== Arabidopsis thaliana Monothiol glutaredoxin-S15, mitochondrial (GRXS15) ==

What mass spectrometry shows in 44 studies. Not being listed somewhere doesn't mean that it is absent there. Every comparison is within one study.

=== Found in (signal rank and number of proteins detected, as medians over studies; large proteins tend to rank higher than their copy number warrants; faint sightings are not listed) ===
- mature pollen; rank 560 of 3700 (1 study)
- cell suspension culture; rank 820 of 4800 (1 study)
- seed; rank 1100 of 7800 (1 study)
- cultured cells; rank 770 of 3500 (3 studies, 420 to 1500)
- dry seed; rank 1000 of 2800 (1 study)
- leaf; rank 1200 of 3000 (7 studies, 710 to 2100)
- whole plant; rank 1700 of 4600 (5 studies, 1100 to 2700)
- seedling; rank 1700 of 4300 (15 studies, middle half 1300 to 2300)
- root; rank 2000 of 4800 (3 studies, 1200 to 3300)
- leaf epidermis (Arabidopsis thaliana with Fusarium graminearum); rank 1800 of 3600 (1 study)
- shoot; rank 2600 of 5200 (2 studies, 2000 to 3200)
- leaf epidermis; rank 2400 of 3700 (1 study)

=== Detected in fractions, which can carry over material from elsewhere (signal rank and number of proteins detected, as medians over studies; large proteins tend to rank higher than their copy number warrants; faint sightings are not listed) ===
- cell suspension culture, soluble fraction; rank 280 of 6000 (1 study)
- seed, monosomes; rank 600 of 5900 (1 study)

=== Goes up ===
- seeds of Arabidopsis thaliana Col-0 | 48 h vs 26 h after imbibition | 2.2× (n=3)
- seedlings of Arabidopsis thaliana Col-0 | 150 mM NaCl for 2 days vs untreated, in Col-0 | 2.2× (n=3)
- 8-day-old dark-grown seedlings of Arabidopsis thaliana | lon1-1 mutant vs wild type Col-0 | 1.5× (n=3)

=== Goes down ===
- leaves of 28-day-old Arabidopsis thaliana plants | pNHP1 line vs wild type | 2.6× (n=3)
- leaves of 28-day-old Arabidopsis thaliana plants | pNHP2 line vs wild type | 2.2× (n=3)

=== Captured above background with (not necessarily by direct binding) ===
- pull-downs from leaves of four-week-old Arabidopsis thaliana plants 24 h after spraying with 0.5 mM salicylic acid | K48-linked tetraubiquitin pull-down vs monoubiquitin | quantified only in K48 chains (n=3)
- streptavidin pull-downs of mitochondria from Arabidopsis thaliana root cell cultures | MTF BirA mitochondrial pull-down vs wild-type control pull-down | 2.7× (n=3)
- mRACE affinity purifications from Arabidopsis thaliana root cultures | mRACE pull-down of MTF-labelled mitochondria vs wild-type negative control, root cultures | 2.8× (n=3)

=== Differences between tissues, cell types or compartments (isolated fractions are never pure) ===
- Arabidopsis thaliana | purified trichomes vs trichome-depleted leaf | 4.1× higher (n=4)